Title: DNA-directed RNA polymerases I, II, and III subunit RPABC3 (RPB8) in Saccharomyces cerevisiae

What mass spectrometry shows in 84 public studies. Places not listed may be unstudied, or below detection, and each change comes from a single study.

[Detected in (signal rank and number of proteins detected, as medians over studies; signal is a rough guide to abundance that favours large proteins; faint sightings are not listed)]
  cultured cells [no. 940 of 3000 (76 studies, middle half 690 to 1200)]
  colonies [no. 1100 of 2500 (1 study)]
  meiotic cells [no. 1300 of 2600 (1 study)]

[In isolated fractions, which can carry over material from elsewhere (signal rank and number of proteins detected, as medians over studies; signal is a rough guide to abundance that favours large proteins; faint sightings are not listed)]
  cultured cells, nucleus [no. 320 of 3300 (1 study)]
  cultured cells, 24,000 g pellet [no. 440 of 3400 (1 study)]
  cultured cells, 12,000 g pellet [no. 540 of 3600 (1 study)]
  cultured cells, 78,000 g pellet [no. 480 of 2800 (1 study)]
  cultured cells, 6,000 g pellet [no. 790 of 4000 (1 study)]
  cultured cells, cytosol [no. 670 of 2600 (1 study)]
  cultured cells, soluble fraction [no. 770 of 2700 (2 studies, 760 to 770)]
  cultured cells, mitochondria [no. 860 of 3000 (1 study)]
  cultured cells, 1,000 g pellet [no. 1100 of 3900 (1 study)]
  cultured cells, chromatin [no. 1200 of 4300 (2 studies, 1100 to 1200)]

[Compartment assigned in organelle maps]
  nucleus [yeast cells]

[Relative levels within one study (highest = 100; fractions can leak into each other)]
  fractions of cultured cells: whole 100, crude membranes 56, carbonate-washed membranes 20, ER membranes, Rtn1 immunoisolation 20

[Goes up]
  psr1 psr2 double deletion vs wild type, in Saccharomyces cerevisiae P1 strain colonies grown 4 days on GMA medium: 1.7-fold (n=3)
  tif51A-3 eIF5A mutant vs wild-type, both at 25°C, in Saccharomyces cerevisiae BY4741 cells grown in YPD: 1.5-fold (n=3)

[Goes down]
  tunicamycin (4 h) vs untreated, in wild-type Saccharomyces cerevisiae cells grown in SCD medium: 1.6-fold (n=4)
  Zeocin vs untreated, in wild-type cells, in chromatin fraction of alpha-factor G1-arrested Saccharomyces cerevisiae cells: 2.6-fold (n=3)
  ethanol vs glucose as carbon source, wild type, in Saccharomyces cerevisiae cells: 1.5-fold (n=4)

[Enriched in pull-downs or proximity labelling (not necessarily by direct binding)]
  Dhh1-TAP pull-down vs total extract, in TAP-tag purifications from Saccharomyces cerevisiae cells vs total protein extract of Saccharomyces cerevisiae cells: quantified only in Dhh1 pull-down (n=3)
  Lsm1-TAP pull-down vs total extract, in TAP-tag purifications from Saccharomyces cerevisiae cells vs total protein extract of Saccharomyces cerevisiae cells: quantified only in Lsm1 pull-down (n=3)
  Lsm7-TAP pull-down vs total extract, in TAP-tag purifications from Saccharomyces cerevisiae cells vs total protein extract of Saccharomyces cerevisiae cells: quantified only in Lsm7 pull-down (n=3)
  GFP-Psf2 pull-down vs untagged control, S phase, in anti-GFP pull-downs from Saccharomyces cerevisiae cells: 3.5-fold (n=3)
  GFP-Psf2 pull-down vs untagged control, hydroxyurea-arrested S phase, in anti-GFP pull-downs from Saccharomyces cerevisiae cells: 2.3-fold (n=3)

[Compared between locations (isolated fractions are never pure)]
  pellet vs supernatant fraction, unstressed, in high-speed sedimentation fractions of cross-linked lysate of Saccharomyces cerevisiae cells expressing Myc-tagged Tpk3: 2-fold higher (n=3)
  Elo3-isolated ER membranes vs whole cell lysate, in Saccharomyces cerevisiae cells expressing Elo3 bait grown in SCD complete medium: 5.7-fold lower (n=3)
  Rtn1-isolated ER membranes vs whole cell lysate, in Saccharomyces cerevisiae cells expressing Rtn1 bait grown in SCD complete medium: 5.9-fold lower (n=3)